Homo sapiens MYH7B – Myosin-7B [A7E2Y1]

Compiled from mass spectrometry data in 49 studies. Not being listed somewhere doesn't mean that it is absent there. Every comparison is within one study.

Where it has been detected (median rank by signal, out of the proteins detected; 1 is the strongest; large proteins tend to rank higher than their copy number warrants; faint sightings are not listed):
  right atrial appendage  rank 69 of 3900 (1 study)
  appendix  rank 77 of 2000 (1 study)
  heart  rank 130 of 4200 (3 studies, 16 to 460)
  left atrial appendage  rank 260 of 2200 (1 study)
  soleus muscle  rank 400 of 4700 (2 studies, 390 to 400)
  anus  rank 340 of 2600 (1 study)
  tonsil  rank 330 of 2200 (1 study)
  left ventricle myocardium  rank 400 of 2800 (1 study)
  decidua  rank 360 of 1900 (1 study)
  seminal vesicle  rank 510 of 1800 (1 study)
  skeletal muscle  rank 750 of 2800 (8 studies, middle half 410 to 1400)
  heart left ventricle  rank 1200 of 5500 (3 studies, 900 to 1700)
  trigeminal ganglion  rank 880 of 2300 (1 study)
  muscle-tendon tissue  rank 1100 of 3000 (1 study)
  skeletal muscle fibers  rank 1000 of 2400 (5 studies, 130 to 2000)
  iPSC-derived cardiomyocytes  rank 1600 of 4900 (2 studies, 660 to 2600)
  iPSC-derived cardiac cells  rank 2600 of 6800 (1 study)
  cerebral organoids  rank 2200 of 4800 (2 studies, 720 to 3700)
  BeWo b30 cells  rank 2200 of 4000 (1 study)
  SW480 cells  rank 3100 of 7200 (2 studies, 2300 to 3800)
  right atrium  rank 2800 of 5200 (1 study)
  left ventricle  rank 3000 of 5500 (2 studies, 2400 to 3600)
  pluripotent stem cell-derived neurons  rank 2800 of 4100 (1 study)
  interventricular septum  rank 3300 of 5400 (1 study)
  SW620 cells  rank 4000 of 7300 (2 studies, 3400 to 4700)
  Hs 578T cells  rank 3900 of 5800 (1 study)
  SH-SY5Y cells  rank 4800 of 8500 (2 studies, 3800 to 5800)
  iPSC-derived macrophages  rank 5300 of 9100 (1 study)
  prefrontal cortex  rank 5100 of 8500 (1 study)

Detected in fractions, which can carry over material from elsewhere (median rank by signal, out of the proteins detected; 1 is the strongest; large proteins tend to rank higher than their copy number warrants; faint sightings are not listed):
  NCI-H358 tumoroids, extracellular matrix extract  rank 600 of 2500 (1 study)
  angular gyrus, sarkosyl-insoluble fraction  rank 800 of 4000 (1 study)

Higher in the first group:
  Alzheimer's disease vs age-matched controls [angular gyrus of human brain, sarkosyl-insoluble fraction]: 1.6× (n=44)
  differentiation day 2 (48 h) vs proliferating myoblasts (day -1) [immortalized human KM155C25 skeletal muscle satellite cells]: 1.4× (n=3)
  differentiation day 3 (72 h) vs proliferating myoblasts (day -1) [immortalized human KM155C25 skeletal muscle satellite cells]: 2.2× (n=3)
  differentiation day 4 (96 h) vs proliferating myoblasts (day -1) [immortalized human KM155C25 skeletal muscle satellite cells]: 2.7× (n=3)
  aortic valve stenosis vs mitral valve regurgitation [left ventricular myocardial tissue of human adults]: 1.9× (n=17)
  compound T (48 h) vs DMSO [human LNCaP cells]: 1.7× (n=3)
  fragile X syndrome vs control [neurons differentiated from human pluripotent stem cells]: 1.6× (n=4)

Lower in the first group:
  SW620 vs SW480 cells [human SW620 colorectal adenocarcinoma cells vs human SW480 colorectal adenocarcinoma cells]: 2× (n=3)

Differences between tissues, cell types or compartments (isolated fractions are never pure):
  type II vs type I fibers, before training [Homo sapiens skeletal muscle]: 3.7× higher (n=12)